== Bos taurus CAV1 Caveolin-1 ==

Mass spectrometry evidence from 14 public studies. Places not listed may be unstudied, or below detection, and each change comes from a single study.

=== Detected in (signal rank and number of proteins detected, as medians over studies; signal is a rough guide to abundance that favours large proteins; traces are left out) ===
- MDBK cells; rank 370 of 3100 (1 study)
- testis; rank 470 of 4400 (1 study)
- MDBK cells (Bos taurus with Caprine alphaherpesvirus 1); rank 450 of 3100 (1 study)
- endometrial epithelial cells; rank 440 of 1700 (1 study)
- granulosa cells; rank 1100 of 4100 (1 study)
- rumen epithelium; rank 1100 of 3000 (1 study)
- kidney; rank 1700 of 5200 (1 study)
- cumulus cells; rank 1100 of 2100 (1 study)
- arcuate nucleus; rank 1700 of 4300 (1 study)
- anterior pituitary; rank 2600 of 3800 (1 study)

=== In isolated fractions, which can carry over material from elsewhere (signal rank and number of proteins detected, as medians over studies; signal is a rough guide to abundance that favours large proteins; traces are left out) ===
- rod outer segments, membranes; rank 110 of 2900 (1 study)
- heart, mitochondria; rank 190 of 3500 (1 study)
- oviduct, decellularized extracellular matrix; rank 380 of 2500 (1 study)

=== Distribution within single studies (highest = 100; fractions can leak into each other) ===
- oviduct decellularized extracellular matrix 100, ovarian medulla decellularized extracellular matrix 44, ovarian cortex decellularized extracellular matrix 38, endometrium decellularized extracellular matrix 36

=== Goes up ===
- conventional differentiation medium vs undifferentiated myoblasts in myoblast medium — primary bovine myoblast lines derived from skeletal muscle and expanded in culture — 2.2-fold (n=2)

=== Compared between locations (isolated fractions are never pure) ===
- endometrium vs oviduct — Bos taurus decellularized extracellular matrix — 2.2-fold lower (n=10)
- outer cortex region 1 vs outer cortex region 2 — insoluble fraction of lens cortex fiber cells from bovine lenses — 2.5-fold lower (n=4)